Bos taurus A0A3Q1LSF0 (Ig-like domain-containing protein)

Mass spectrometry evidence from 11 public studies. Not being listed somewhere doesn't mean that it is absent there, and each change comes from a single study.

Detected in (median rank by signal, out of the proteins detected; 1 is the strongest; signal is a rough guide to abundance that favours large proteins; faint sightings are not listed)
- submandibular gland; rank 75 of 3100 (1 study)
- blood plasma; rank 33 of 180 (1 study)
- corpus luteum; rank 110 of 1700 (1 study)
- foodcrust; rank 45 of 230 (1 study)
- milk; rank 88 of 400 (3 studies, 66 to 150)
- Brie cheese (microbial community with Bos taurus); rank 240 of 1400 (1 study)
- kefir (microbial community with Bos taurus); rank 130 of 390 (1 study)
- cottage cheese (microbial community with Bos taurus); rank 190 of 700 (1 study)
- yogurt (microbial community with Bos taurus); rank 180 of 580 (1 study)
- milk (Bos mutus with Bos taurus); rank 170 of 410 (1 study)

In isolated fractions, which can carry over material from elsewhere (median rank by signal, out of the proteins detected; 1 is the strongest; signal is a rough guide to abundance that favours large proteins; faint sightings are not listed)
- uterine fluid, extracellular vesicles; rank 18 of 2100 (1 study)
- infant formula, extracellular vesicles; rank 54 of 480 (1 study)
- blood serum, filter-retained particles; rank 90 of 1100 (1 study)
- ovarian medulla, decellularized extracellular matrix; rank 140 of 2200 (1 study)
- endometrium, decellularized extracellular matrix; rank 180 of 1900 (1 study)
- oviduct, decellularized extracellular matrix; rank 260 of 2500 (1 study)
- ovarian cortex, decellularized extracellular matrix; rank 260 of 1900 (1 study)

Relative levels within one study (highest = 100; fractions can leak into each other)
- ovarian medulla decellularized extracellular matrix 100, endometrium decellularized extracellular matrix 55, oviduct decellularized extracellular matrix 43, ovarian cortex decellularized extracellular matrix 42

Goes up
- 5 days of high-intensity feed restriction vs before restriction, in skimmed milk of mid-lactation Holstein cows: 1.8-fold (n=8)

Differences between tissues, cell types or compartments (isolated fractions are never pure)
- ovarian cortex vs ovarian medulla, in Bos taurus decellularized extracellular matrix: 2.3-fold lower (n=10)